**Tmbim4 (Protein lifeguard 4) in Mus musculus**

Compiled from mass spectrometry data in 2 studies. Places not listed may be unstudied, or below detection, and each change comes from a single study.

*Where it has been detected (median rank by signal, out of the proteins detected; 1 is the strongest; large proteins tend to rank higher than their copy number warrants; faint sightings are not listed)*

  pancreatic cancer cells — rank 2600 of 7100 (1 study)

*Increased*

  primary CD4+ T cells from mice transduced with an empty vector; CD3/CD28 activation for 24 h vs non-stimulated, empty vector: quantified only in Control 24 h (n=4)
  primary CD4+ T cells from mice transduced with an empty vector; CD3/CD28 activation for 48 h vs non-stimulated, empty vector: quantified only in Control 48 h (n=4)